## Tridecanedioic acid

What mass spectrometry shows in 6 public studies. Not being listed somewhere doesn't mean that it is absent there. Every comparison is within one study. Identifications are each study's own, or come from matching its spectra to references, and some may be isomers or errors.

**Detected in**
mother bulb (Corydalis yanhusuo); 1 study
son bulb (Corydalis yanhusuo); 1 study
fruit (Eriobotrya japonica); 1 study
intestinal lumen (Homo sapiens); 1 study
stool (Homo sapiens); 1 study
feces (Homo sapiens); 1 study
blood serum (Mus musculus); 1 study
fruit (Prunus armeniaca); 1 study

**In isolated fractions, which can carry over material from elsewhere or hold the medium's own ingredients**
cultured cells, culture medium (Eggerthella lenta); 1 study